APZ42_012355, Propanoyl-CoA:carbon dioxide ligase subunit alpha, Daphnia magna [A0A0P5X6J7]

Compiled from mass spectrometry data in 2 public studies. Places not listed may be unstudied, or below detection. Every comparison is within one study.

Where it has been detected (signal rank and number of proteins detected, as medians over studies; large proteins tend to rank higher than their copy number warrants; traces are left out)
• whole organism  rank 280 of 2300 (1 study)
• whole body  rank 440 of 4400 (1 study)
• gut  rank 730 of 5000 (1 study)